# MYH1A (Fast myosin heavy chain HCIII) in Gallus gallus [Q8AY28]

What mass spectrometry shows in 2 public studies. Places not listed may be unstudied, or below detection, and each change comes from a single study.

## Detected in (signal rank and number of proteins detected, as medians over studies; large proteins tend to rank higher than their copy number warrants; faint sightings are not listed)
breast muscle  #190 of 1300 (1 study)
chondrogenic micromass culture  #4100 of 5900 (1 study)

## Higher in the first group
day 6 vs day 1 of chondrogenic culture — chondrogenic micromass cultures from chicken embryonic limb bud chondroprogenitor cells — 2.1x (n=3)